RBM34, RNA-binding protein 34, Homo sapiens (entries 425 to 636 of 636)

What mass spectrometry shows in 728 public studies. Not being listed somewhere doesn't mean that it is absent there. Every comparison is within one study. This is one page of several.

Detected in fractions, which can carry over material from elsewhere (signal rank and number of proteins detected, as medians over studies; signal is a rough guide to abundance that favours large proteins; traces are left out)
HEK293 cells, polysome fractions 9-10	no. 440 of 2900 (1 study)
HEK293 cells, chromatin	no. 570 of 4500 (1 study)
RPE1 cells, chromatin	no. 650 of 4600 (1 study)
U2OS cells, chromatin	no. 650 of 4400 (2 studies, 420 to 870)
foreskin fibroblasts, nucleus	no. 710 of 4500 (1 study)
HEK293 cells, nucleoplasm	no. 710 of 3400 (1 study)
HL-60 cells, nucleus	no. 530 of 1900 (1 study)
HEK293F cells, nucleus	no. 880 of 5100 (1 study)
HCT116 cells, nucleus	no. 670 of 2300 (1 study)
HAP1 cells, nucleus	no. 710 of 2400 (1 study)
fibroblasts, nucleus (Homo sapiens with Murine respirovirus)	no. 1200 of 6600 (1 study)
fibroblasts, nucleus	no. 1300 of 6600 (1 study)
KBM-7 cells, chromatin	no. 890 of 3200 (1 study)
MDA-MB-231 cells, nucleus	no. 1100 of 4600 (1 study)
iPSC-derived cardiac fibroblast matrix, decellularized extracellular matrix	no. 1600 of 5700 (1 study)
engineered vascular tissue, ECM-enriched extract (guanidine)	no. 2000 of 7800 (1 study)

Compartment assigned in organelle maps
nucleus	U2OS cells, NCI-H1568 cells, NCI-H1975 cells, NCI-H2009 cells, NCI-H727 cells, Flp-In 293 cells, SGBS preadipocytes, iNeurons
nucleus, including nucleolus	HCC827 cells, MCF7 cells, NCI-H322 cells, U251 cells

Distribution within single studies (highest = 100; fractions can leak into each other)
HCC2157 cells 100, MDA-MB-468 cells 75, HCC1599 cells 72, MDA-MB-453 cells 65, down to SUM185PE cells 44
KG-1 cells 100, Kasumi-1 cells 76, SIG-M5 cells 73, SKM-1 cells 72, down to PL-21 cells 29
SU.86.86 cells 100, KYSE-270 cells 97, TT cells 44, COR-L24 cells 31
induced pluripotent stem cells 100, iPSC-derived endothelial cells 34, HUVEC 24
SNU-182 cells 100, PLC/PRF/5 cells 99, HuH-1 cells 88, HLF cells 86, down to SNU-387 cells 29
PANC-1 cells 100, Panc 10.05 cells 52, SW1990 cells 49, MIA PaCa-2 cells 39, down to AsPC-1 cells 18
SNU-182 cells 100, PLC/PRF/5 cells 99, PH5CM-LTb1 cells 98, HuH-1 cells 88, down to SNU-387 cells 30
fractions of blood plasma: depleted of abundant proteins 100
astrocytes 100, GIN8 cells 61, GIN28 cells 59, GIN31 cells 30
A2780 cells 100, NIH:OVCAR-3 cells 96, ES-2 cells 88, CaOV3 cells 80, down to KURAMOCHI cells 44
fractions of neural stem cells: nucleus 100, whole 37, cytosol 33
MCF10A cells 100, BT-549 cells 44, MDA-MB-231 cells 39
fractions of HEK293T cells: microsomes 100, REEP5-positive ER membrane vesicles 30, whole 26
fractions of HEK293T cells: microsomes 100, SEC61b-positive ER membrane vesicles 38, whole 24

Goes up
EBV infection (2 days) vs uninfected, in primary B cells isolated from human peripheral blood and cultured: 1.4× (n=3)
cysteine vs untreated, in human cultured cells: 1.6× (n=3)
invasive carcinoma vs FOXJ1-negative epithelium, in laser-microdissected epithelial cells from human fallopian tube lesions and high-grade serous carcinoma: 2× (n=6)
5 µM FRB44 vs untreated, in patient-derived GNS166 glioma stem cells cultured as adherent neural stem cell cultures: 1.8× (n=4)
MLN4924 vs DMSO in complete medium, in human HEK293T cells: 1.8× (n=4)
25 µM mitragynine (24 h) vs DMSO vehicle, in human HT-29 colorectal adenocarcinoma cells: 1.7× (n=5)
50 µM mitragynine (24 h) vs DMSO vehicle, in human HT-29 colorectal adenocarcinoma cells: 1.9× (n=5)
MERS-CoV infection (24 h) vs mock, in human Huh7 hepatoma cells: 1.5× (n=3)
poliovirus (3 h) vs mock, in polysomes isolated from human Huh7 cells: 1.7× (n=3)
poliovirus (4 h) vs mock, in polysomes isolated from human Huh7 cells: 1.8× (n=3)
iPSC 201B7 vs parental dermal fibroblasts, in human induced pluripotent stem cells 201B7 vs human dermal fibroblasts HDF1388 in culture: 1.6× (n=3)
day 9 of differentiation vs day 0 iPSCs, in human Ff-I01 iPSCs differentiated into hepatocyte-like cells in 2D culture: 1.4× (n=3)
day 11 of differentiation vs day 0 iPSCs, in human Ff-I01 iPSCs differentiated into hepatocyte-like cells in 2D culture: 1.5× (n=3)
activation for 18 h vs unstimulated, in human Jurkat T cells: 1.5× (n=3)
12 h after enzymatic dissociation vs undissociated monolayer, in human induced pluripotent stem cell-derived retinal pigment epithelium monolayers: 1.3× (n=3)
48 h after enzymatic dissociation vs undissociated monolayer, in human induced pluripotent stem cell-derived retinal pigment epithelium monolayers: 1.6× (n=3)
TBXT-inhibiting DARPin D4 vs control DARPin E3_5, both with non-targeting sgRNA, in human UM-Chor1 chordoma cells expressing Cas9: 1.9× (n=3)
TBXT-inhibiting DARPin D4 vs control DARPin E3_5, both with IGFBP3 knockout, in human UM-Chor1 chordoma cells expressing Cas9: 1.7× (n=3)

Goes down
PeS-9 (4 µM, 48 h) vs DMSO vehicle, in human 22Rv1 prostate cancer cells: 1.6× (n=3)
22Rv1 prostate cancer cells vs benign RWPE-1 cells, both in MEM, in human 22Rv1 prostate cancer cells vs human RWPE-1 benign prostate epithelial cells: 1.6× (n=3)
24 h after induction vs uninduced, both DMSO vehicle, in chromatin fraction of human BLaER1 cells: 1.8× (n=3)
prototypic OROV BeAn infection vs mock, in brain organoids derived from human induced pluripotent stem cells: 1.8× (n=3)
BT-549 triple-negative breast cancer cells vs non-tumorigenic MCF-10A cells, in human BT-549 breast cancer cells vs human MCF-10A breast epithelial cells: 2.2× (n=9)
cortical organoids (IDMA medium) vs undifferentiated iPSCs, in 10-week cortical organoids differentiated from human induced pluripotent stem cells vs human induced pluripotent stem cells (UCLiOO017-A-1 line): 8.2× (n=3)
cortical organoids (BrainPhys medium) vs undifferentiated iPSCs, in 10-week cortical organoids differentiated from human induced pluripotent stem cells vs human induced pluripotent stem cells (UCLiOO017-A-1 line): 2.7× (n=3)
orthochromatic stage vs polychromatophilic stage, in FACS-sorted erythroid cells from in vitro differentiation of human CD34+ hematopoietic stem and progenitor cells: 1.7× (n=4)
auxin-induced UPF1 depletion (24 h) vs DMSO, in human HCT116 cells with auxin-inducible degron-tagged UPF1: 1.5× (n=4)
chronic heat stress 39 °C for 4 days vs 37 °C, Hsp90α knockout, in human HEK293T cells: 1.7× (n=3)
cysteine-free medium vs complete medium (24 h), in human HEK293T cells: 1.6× (n=4)
14 days on 2D polystyrene vs day 0, in CD34-positive hematopoietic stem cells from mobilized peripheral blood of healthy donors, expanded in vitro: 1.6× (n=4)
14 days on 3D PDMS scaffolds vs day 0, in CD34-positive hematopoietic stem cells from mobilized peripheral blood of healthy donors, expanded in vitro: 1.8× (n=4)
Torin2 (24 h) vs DMSO, in human HMC3 microglial cells: 1.6× (n=3)
Ngn2-induced neurons (18 days) vs hiPSCs, in human hiPSC-derived Ngn2-induced neurons vs human hiPSCs: 2.1× (n=2)
day 1 vs day 0 of neuronal differentiation, in H9 human embryonic stem cells differentiating into induced neurons by NGN2 induction: 1.6× (n=2)
day 2 vs day 0 of neuronal differentiation, in H9 human embryonic stem cells differentiating into induced neurons by NGN2 induction: 1.7× (n=2)
day 4 vs day 0 of neuronal differentiation, in H9 human embryonic stem cells differentiating into induced neurons by NGN2 induction: 1.6× (n=2)
day 6 vs day 0 of neuronal differentiation, in H9 human embryonic stem cells differentiating into induced neurons by NGN2 induction: 1.4× (n=2)
day 7 of neuronal induction vs undifferentiated iPSCs, in human iPSC-derived cells carrying doxycycline-inducible NGN2, cultured feeder-free: 2.4× (n=3)
day 14 of neuronal induction vs undifferentiated iPSCs, in human iPSC-derived cells carrying doxycycline-inducible NGN2, cultured feeder-free: 2.5× (n=3)
day 60 vs day 5 of maturation, cTnC D65A mutant, in human iPSC-derived cardiomyocytes: 19× (n=3)
iPSC-derived endothelial cells (day 21) vs undifferentiated iPSCs, in human iPSC-derived endothelial cells vs human induced pluripotent stem cells: 2.5× (n=3)
day 17 of differentiation vs day 0, in human induced pluripotent stem cells differentiated into keratinocytes in culture: 2.5× (n=5)
day 7 of neuronal differentiation vs undifferentiated iPSCs, in human KOLF2.1J iPSCs differentiated into neurons in culture: 1.8× (n=5)
day 10 of neuronal differentiation vs undifferentiated iPSCs, in human KOLF2.1J iPSCs differentiated into neurons in culture: 3.5× (n=5)
day 14 of neuronal differentiation vs undifferentiated iPSCs, in human KOLF2.1J iPSCs differentiated into neurons in culture: 4.7× (n=5)
day 21 of neuronal differentiation vs undifferentiated iPSCs, in human KOLF2.1J iPSCs differentiated into neurons in culture: 5.5× (n=5)
day 28 of neuronal differentiation vs undifferentiated iPSCs, in human KOLF2.1J iPSCs differentiated into neurons in culture: 6.1× (n=5)
day 21 of differentiation vs day 0 iPSCs, in human Ff-I01 iPSCs differentiated into hepatocyte-like cells in 2D culture: 1.5× (n=3)
day 15 of differentiation vs day 0, wild type, in human LUHMES cells differentiated towards neurons in culture: 3.3× (n=3)
palbociclib (7 days) vs DMSO, in serum-containing medium, in human MDA-MB-231 breast cancer cells: 1.9× (n=2)
palbociclib (7 days) vs DMSO, serum-free medium for the last 24 h, in human MDA-MB-231 breast cancer cells: 1.8× (n=3)
MDA-MB-231 triple-negative breast cancer cells vs non-tumorigenic MCF-10A cells, in human MDA-MB-231 breast cancer cells vs human MCF-10A breast epithelial cells: 2.6× (n=9)
IGF1 supplementation vs none, day 7 of differentiation, in primary human myotubes differentiated in culture from skeletal muscle myoblasts in serum-free medium: 2.6× (n=4)
day 21 neural stem cells vs day 0 iPSCs, in 3D neural stem cell spheroids derived from human SBAD2 iPSCs by neural induction vs human SBAD2 induced pluripotent stem cells: quantified only in hiPSC D0 (n=5)
wheldone (1 µM, 24 h) vs DMSO, in human OV231 ovarian cancer cells: 1.5× (n=3)
wheldone (1 µM, 24 h) vs DMSO, in human OV81.2 ovarian cancer cells: 1.5× (n=3)
RMC-7977 (168 h) vs DMSO, in human PANC-1 pancreatic cancer cells: 1.6× (n=3)
5 uM brequinar (24 h) vs DMSO, in human PaTu-8902 pancreatic cancer cells: 1.9× (n=3)
500 nM brequinar (7 days) vs DMSO, in human PaTu-8902 pancreatic cancer cells: 1.7× (n=3)
5 uM brequinar (7 days) vs DMSO, in human PaTu-8902 pancreatic cancer cells: 2.2× (n=3)
5 uM brequinar (24 h) vs DMSO, in human PaTu-8988T pancreatic cancer cells: 2.3× (n=3)
PC3 prostate cancer cells vs benign RWPE-1 cells, both in MEM, in human PC3 prostate cancer cells vs human RWPE-1 benign prostate epithelial cells: 1.9× (n=3)
day 3 vs day 0 of neuronal induction, 2D culture, in human ReNcell neural stem cells differentiated into neurons: 1.4× (n=2)
day 8 vs day 0 of neuronal induction, 2D culture, in human ReNcell neural stem cells differentiated into neurons: 2× (n=2)
day 18 vs day 0 of neuronal induction, 2D culture, in human ReNcell neural stem cells differentiated into neurons: 1.8× (n=2)
day 3 vs day 0 of neuronal induction, 3D culture, in human ReNcell neural stem cells differentiated into neurons: 1.4× (n=2)
retinoic acid in 10% FBS for 6 days vs undifferentiated, in human SH-SY5Y neuroblastoma cells: 2.6× (n=3)
retinoic acid then retinoic acid plus TPA in 10% FBS for 6 days vs undifferentiated, in human SH-SY5Y neuroblastoma cells: 1.9× (n=3)
retinoic acid in 3% FBS for 6 days vs undifferentiated, in human SH-SY5Y neuroblastoma cells: 2.2× (n=3)
retinoic acid then retinoic acid plus TPA in 3% FBS for 6 days vs undifferentiated, in human SH-SY5Y neuroblastoma cells: 3.4× (n=3)
Semliki Forest virus infection vs mock, in human THP-1 cells: 1.6× (n=4)
MVA infection (12 h) vs mock-infected (12 h), in PMA-differentiated human THP-1 macrophages: 1.4× (n=2)
MVA infection with cytosine arabinoside (12 h) vs mock-infected (12 h), in PMA-differentiated human THP-1 macrophages: 1.4× (n=2)
PMA-differentiated M0 macrophages vs undifferentiated THP-1 monocytes, in PMA-differentiated human THP-1 macrophages vs human THP-1 cells: 1.9× (n=3)
CPSF6 knockdown vs non-silencing control, both at 32 °C, in human U-2 OS osteosarcoma cells: 1.6× (n=4)

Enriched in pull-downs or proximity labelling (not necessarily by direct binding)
TRIM25-R54P vs no TRIM25 (knockout), mock-infected, in TRIM25 co-immunoprecipitations from TRIM25-knockout human 293T cells with doxycycline-inducible TRIM25: quantified only in TRIM25 R54P (n=3)
TRIM25-R54P vs no TRIM25 (knockout), 32 h after Sindbis virus infection, in TRIM25 co-immunoprecipitations from TRIM25-knockout human 293T cells with doxycycline-inducible TRIM25: 4.3× (n=3)
p62 pull-down vs IgG control, untreated cells, in anti-p62 immunoprecipitates from human A549 cells vs IgG control immunoprecipitates from human A549 cells: 3.2× (n=4)
anti-SND1 pull-down vs IgG, uninfected cells, in co-immunoprecipitations from human A549-ACE2 cells: 2.9× (n=2)
GFP-TAF2-IDR pull-down vs control pull-down, in anti-GFP pull-downs from human cultured cells: 3× (n=4)
BirA*-ARGLU1 pull-down vs BirA* alone, both vehicle-treated, in BioID streptavidin pull-downs of BirA*-ARGLU1 from human Flp-In T-REx 293 cells vs streptavidin pull-downs of BirA* control from human Flp-In T-REx 293 cells: quantified only in ARGLU1 vehicle (n=2)
RPAP3 BioID vs EGFP BioID, with FBS, in streptavidin pull-downs of BioID-labelled proteins from human Flp-In T-REx 293 cells: 2.1× (n=3)
RPAP3 BioID vs EGFP BioID, starvation, in streptavidin pull-downs of BioID-labelled proteins from human Flp-In T-REx 293 cells: 2.3× (n=3)
UXT BioID vs EGFP BioID, with FBS, in streptavidin pull-downs of BioID-labelled proteins from human Flp-In T-REx 293 cells: 2.1× (n=3)
ADAR1 p110 wild-type bait vs GFP control bait, no interferon, in tagged-bait pull-downs from human Flp-In T-REx 293 cells: quantified only in p110 WT untreated (n=3)
ADAR1 p150 wild-type bait vs GFP control bait, no interferon, in tagged-bait pull-downs from human Flp-In T-REx 293 cells: quantified only in p150 WT untreated (n=2)
RNase H digestion of full-length 45S rRNA vs no RNase H, in UV-crosslinked human HCT116 cells, RNA-crosslinked proteins released by targeted RNase H digestion: 4.8× (n=4)
DDX5 IP vs IgG IP, mock-infected, in anti-DDX5 immunoprecipitates from human HCT116 cells: quantified only in Mock DDX5 (n=2)
DDX5 IP vs IgG IP, SINV-infected, in anti-DDX5 immunoprecipitates from human HCT116 cells: quantified only in SINV DDX5 (n=3)
anti-IGF2BP3 pull-down vs control IgG, DMSO vehicle, in anti-IGF2BP3 or control IgG immunoprecipitates from human HCT116 cells: 51× (n=3)
anti-IGF2BP3 pull-down vs control IgG, tunicamycin, in anti-IGF2BP3 or control IgG immunoprecipitates from human HCT116 cells: 76× (n=3)
TSR1-GFP pull-down vs untagged control, in anti-GFP pull-downs from human HCT116 cells: 3.7× (n=3)
ZCCHC4-GFP pull-down vs GFP alone, in anti-GFP pull-downs from human HEK293 cells expressing ZCCHC4-GFP vs anti-GFP pull-downs from human HEK293 cells expressing GFP: 10× (n=6)
One-STrEP-LGP2 pull-down vs One-STrEP-Cherry pull-down, in Strep-tag pull-downs from human HEK293 cells: quantified only in LGP2 bait (n=3)
wild-type FUBI-eS30-StHA pull-down vs HASt-GFP pull-down, in StrepTactin pull-downs from human HEK293 Flp-In T-REx cells: quantified only in FUBI-eS30 WT (n=3)
G73,74A FUBI-eS30-StHA pull-down vs HASt-GFP pull-down, in StrepTactin pull-downs from human HEK293 Flp-In T-REx cells: quantified only in G73,74A mutant (n=3)
G74V FUBI-eS30-StHA pull-down vs HASt-GFP pull-down, in StrepTactin pull-downs from human HEK293 Flp-In T-REx cells: quantified only in G74V mutant (n=3)
full-length RNPS1-UltraID vs NLS-UltraID control, in streptavidin pull-downs of biotinylated proteins from human HEK293 Flp-In T-REx cells expressing Myc-UltraID constructs: quantified only in RNPS1 full-length (n=4)
AMP-Rlig1 pull-down vs bead control, menadione-treated cells, in pull-downs with recombinant AMP-Rlig1 from lysates of human HEK293 Rlig1-knockout cells vs pull-downs with beads alone from lysates of human HEK293 Rlig1-knockout cells: 16× (n=3)
K57A-Rlig1 pull-down vs bead control, menadione-treated cells, in pull-downs with recombinant K57A-Rlig1 from lysates of human HEK293 Rlig1-knockout cells vs pull-downs with beads alone from lysates of human HEK293 Rlig1-knockout cells: 7.8× (n=3)
Flag-GNL3 pull-down vs Flag vector control pull-down, in anti-Flag pull-downs from human HEK293 cells stably expressing Flag vector or Flag-GNL3: quantified only in Flag-GNL3 (n=3)
wild-type eGFP-FUS co-IP vs FLAG-eGFP control co-IP, in anti-GFP co-IPs from human HEK293T cells expressing eGFP-tagged proteins: 45× (n=3)
P525L eGFP-FUS co-IP vs FLAG-eGFP control co-IP, in anti-GFP co-IPs from human HEK293T cells expressing eGFP-tagged proteins: 52× (n=3)
organic solvent extraction followed by Ti4+-IMAC capture vs total cell lysate, in human 293T cells: 47× (n=3)
organic solvent extraction of cross-linked nucleic acid-protein complexes vs total cell lysate, in human 293T cells: 4× (n=3)
DDX21 wild-type BioID vs GFP BioID control, in BioID proximity-labeling samples from human HEK293T cells: 3.2× (n=3)
Strep-Nsp8 (with Nsp7) pull-down vs mock-transfected control pull-down, in Strep pull-downs from human HEK293T cells: quantified only in Strep-Nsp8 with Nsp7 (n=3)
MAP4K4-BioID2 (C-terminal fusion) pull-down vs BioID2 alone, in streptavidin pull-downs of biotinylated proteins from human HEK-293T cells expressing BioID2: 8.4× (n=3)
CEP70 CC1-2 fragment pull-down vs RAF1 control pull-down, in anti-FLAG pull-downs from human HEK293T cells transfected with N-terminal Strep-Flag-tagged constructs: 140× (n=6)
K1 anti-dsRNA antibody pull-down vs control, after RNase T1 treatment, in anti-dsRNA antibody pull-downs from RNase T1-treated human HEK293T cell lysate: 31× (n=4)
MBD3-3xFLAG pull-down vs untagged control pull-down, in anti-FLAG pull-downs from nuclear extract of human induced pluripotent stem cells: quantified only in MBD3-FLAG (n=3)
anti-FUS IP vs anti-Flag control IP, wild-type, RNase-treated lysate, in immunoprecipitates from human induced pluripotent stem cells: quantified only in WT RNase FUS IP (n=3)
anti-DCAF1 pull-down vs IgG pull-down, VPR08 (150)-treated cells, in immunoprecipitates from human JJN3 myeloma cells: quantified only in DCAF1 VPR08 150 (n=3)
His6-Max pull-down vs His6-GFP control pull-down, in His6-tagged bait pull-downs on m-IMAC columns from human MCF-7 cell lysate: 3.8× (n=3, technical repeats)
Flag-VHL pull-down vs control pull-down, in anti-FLAG pull-downs from human RCC4 cells: 2.1× (n=3)
MXP probe pull-down vs DMSO beads, in pull-downs from lysates of BRCA1-corrected human UWB1.289 ovarian cancer cells: quantified only in Corrected MXP (n=2)
MXP probe pull-down vs negative-control probe MXP-NC, in pull-downs from lysates of BRCA1-corrected human UWB1.289 ovarian cancer cells: quantified only in Corrected MXP (n=2)

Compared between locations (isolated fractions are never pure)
nucleus vs cytosol, resting cells, in Homo sapiens CD4+ T cells: 6.4× higher (n=3)
FOXJ1-positive vs FOXJ1-negative epithelium, in laser-microdissected epithelial cells from human fallopian tube lesions and high-grade serous carcinoma: 1.6× lower (n=25)
fibroblasts vs iPSCs, in Homo sapiens: 1.4× lower (n=3)
foreskin fibroblasts vs H9 embryonic stem cells, in Homo sapiens: 1.4× lower (n=3)
nuclear vs cytoplasmic fraction, mock-infected, in Homo sapiens foreskin fibroblasts: quantified only in Nucleus mock (n=3)
nuclear fraction vs cytoplasmic fraction, in Homo sapiens HEK293F cells: 11× higher (n=4)
microsomes vs cell lysate, in human HEK293T cells expressing cleavable epitope-tagged REEP5: 3.7× higher (n=3)
microsomes vs cell lysate, in human HEK293T cells expressing cleavable epitope-tagged SEC61b: 4× higher (n=3)
HUVECs vs iPSCs, in Homo sapiens: 3.4× lower (n=3)
KURAMOCHI vs OVSAHO cells, in Homo sapiens: 1.6× lower (n=6)
KURAMOCHI vs NIHOVCAR3 cells, in Homo sapiens: 2.2× lower (n=6)
KURAMOCHI vs CAOV3 cells, in Homo sapiens: 1.8× lower (n=6)
liver sinusoidal endothelial cells vs hepatocytes, in Homo sapiens: 4× higher (n=3)
nucleus vs whole cell input, in human neural stem cells: 2.6× higher (n=4)
nucleus vs cytosol, in human neural stem cells: 2.9× higher (n=4)
hSYN1::dTomato+ neurons vs SOX2::EGFP+ progenitors at day 40, in Homo sapiens: 1.3× lower (n=3)

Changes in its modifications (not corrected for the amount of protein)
K104 acetylation (P42696): MS-275 (3 µM, 24 h) vs untreated, in human HAP1 cells: 1.4× higher (n=3)
K198 acetylation (P42696): HDAC2 knockout with catalytically inactive HDAC2 vs wild type, in human HAP1 cells: 1.7× lower (n=3)
K322 acetylation (P42696): HDAC2 knockout with catalytically inactive HDAC2 vs wild type, in human HAP1 cells: 1.6× lower (n=3)
S14 phosphorylation (P42696): rapamycin (1 h) vs untreated in DMEM, in human A549 cells: 2.6× lower (n=6)
S14 phosphorylation (P42696): SARS-CoV-2 infection (24 h) vs mock, in human A549-ACE2 cells: 2.8× higher (n=3)
S14 phosphorylation (P42696): 30 min anti-IgM stimulation vs unstimulated, both with DMSO solvent, in human BL-2 Burkitt lymphoma cells: 1.9× higher (n=2)
S14 phosphorylation (P42696): 10% serum (10 min) vs untreated, in human cardiac myocytes (HCM) in culture: 2.1× higher (n=4)
S14 phosphorylation (P42696): VEGFA (5 min) vs untreated, in human coronary artery endothelial cells in culture: 2× higher (n=4)
S14 phosphorylation (P42696): VEGFA (15 min) vs untreated, in human coronary artery endothelial cells in culture: 6.2× higher (n=4)
S14 phosphorylation (P42696): 10% serum (10 min) vs untreated, in human DLD-1 cells: 3.3× higher (n=4)
S14 phosphorylation (P42696): MRTX1257 (24 h) vs DMSO, in human NCI-H358 lung cancer cells: 3.5× lower (n=4)
S14 phosphorylation (P42696): 10% serum (10 min) vs untreated, in human HaCaT cells: 4.6× higher (n=4)
S14 phosphorylation (P42696): monkeypox virus infection (12 h) vs mock, in human foreskin fibroblast HFF-1 cells: 2.4× higher (n=5)
S14 phosphorylation (P42696): monkeypox virus infection (24 h) vs mock, in human foreskin fibroblast HFF-1 cells: 3.2× higher (n=5)
S14 phosphorylation (P42696): activation for 15 min vs unstimulated, in human Jurkat T cells: 2.4× higher (n=3)
S14 phosphorylation (P42696): activation for 6 h vs unstimulated, in human Jurkat T cells: 3.1× higher (n=3)
S14 phosphorylation (P42696): activation for 18 h vs unstimulated, in human Jurkat T cells: 1.6× higher (n=3)
S14 phosphorylation (P42696): PIM3 overexpression vs control, in human liver cancer cells: 2× lower (n=3)
S14 phosphorylation (P42696): 10% serum (10 min) vs untreated, in human MIA PaCa-2 cells: 1.9× higher (n=4)
S14 phosphorylation (P42696): vvDD-IL2 vaccinia virus infection vs mock, in human PANC-1 pancreatic carcinoma cells: 1.4× higher (n=4)
S14 phosphorylation (P42696): LY2874455 (100 nM) vs FGF1 (100 ng/ml), in human RMS559 rhabdomyosarcoma cells (FGFR4 V550L): 3.1× lower (n=3)
S14 phosphorylation (P42696): BDNF for 45 min vs unstimulated, in human SH-SY5Y neuroblastoma cells stably expressing TrkB: 2.4× higher (n=3)
S14 phosphorylation (P42696): trametinib plus gefitinib pretreatment vs no inhibitor, both stimulated with BDNF for 45 min, in human SH-SY5Y neuroblastoma cells stably expressing TrkB: 1.8× lower (n=3)
S14 phosphorylation (P42696): insulin (10 nM, 15 min) vs unstimulated, in human SH-SY5Y neuroblastoma cells, serum-starved for 4 h: 2.8× higher (n=5)
S14 phosphorylation (P42696): 1Ins analog (10 nM, 15 min) vs unstimulated, in human SH-SY5Y neuroblastoma cells, serum-starved for 4 h: 1.9× higher (n=6)
S14 phosphorylation (P42696): SCF (8 min) vs untreated, in human skin-derived mast cells cultured from skin: 13× higher (n=3)
S14 phosphorylation (P42696): SCF (30 min) vs untreated, in human skin-derived mast cells cultured from skin: 9.6× higher (n=3)
S14 phosphorylation (P42696): SCF (8 min) vs untreated, in human skin-derived mast cells cultured from foreskin tissue: 13× higher (n=3)
S14 phosphorylation (P42696): SCF (30 min) vs untreated, in human skin-derived mast cells cultured from foreskin tissue: 9.6× higher (n=3)
S14 phosphorylation (P42696): 4 days vs 0 min of differentiation, in human pluripotent stem cells differentiating into cerebral organoids: 1.4× lower (n=4)
S14 phosphorylation (P42696): additional 10% serum (10 min) vs untreated, in human SU-DHL-4 cells: 2× higher (n=4)
S14 phosphorylation (P42696): LB-100 (4 µM, 12 h) vs untreated, in human SW-480 colorectal adenocarcinoma cells: 2.5× higher (n=4)
S14 phosphorylation (P42696): lipid-tethered Siglec-9 glycopolypeptide vs vehicle, both with LPS for 5 min, in CMAS knockout THP-1 macrophages stimulated with LPS: 1.8× higher (n=3)
S146 phosphorylation (P42696): USP7 inhibitor (2 h) vs untreated, in human retinal pigment epithelial cells: 1.7× higher (n=3)
S146 phosphorylation (P42696): USP7 inhibitor (4 h) vs untreated, in human retinal pigment epithelial cells: 1.6× higher (n=2)
S28 phosphorylation (P42696): CT45 siRNA vs control siRNA, carboplatin, in human 59M ovarian cancer cells: 2.8× higher (n=4)
S28 phosphorylation (P42696): 10% serum (10 min) vs untreated, in human BT-474 cells: 1.6× lower (n=4)
S28 phosphorylation (P42696): 10% serum (10 min) vs untreated, in human DLD-1 cells: 1.8× lower (n=4)
S28 phosphorylation (P42696): 10% serum (10 min) vs untreated, in human HaCaT cells: 1.9× lower (n=4)
S28 phosphorylation (P42696): cisplatin for 24 h vs untreated, V5-CT45 cells, in human OVCAR5 ovarian cancer cells: 2.2× higher (n=4)
S28 phosphorylation (P42696): USP7 inhibitor (2 h) vs untreated, in human retinal pigment epithelial cells: 1.7× lower (n=3)
S28 phosphorylation (P42696): USP7 inhibitor (4 h) vs untreated, in human retinal pigment epithelial cells: 1.8× lower (n=2)
S28 phosphorylation (P42696): okadaic acid vs untreated, in human retinal pigment epithelial cells: 1.7× lower (n=3)
S28 phosphorylation (P42696): DYRK1B-SFB overexpression (doxycycline, 36 h) vs DYRK1B control line, in human RPE1 epithelial cells: 2.2× higher (n=2)
S28 phosphorylation (P42696): 8 days vs 0 min of differentiation, in human pluripotent stem cells differentiating into cerebral organoids: 1.4× lower (n=4)
S28 phosphorylation (P42696): LB-100 (4 µM, 12 h) vs untreated, in human SW-480 colorectal adenocarcinoma cells: 2.9× lower (n=4)
S58 phosphorylation (P42696): 10% serum (10 min) vs untreated, in human BT-474 cells: 75× lower (n=4)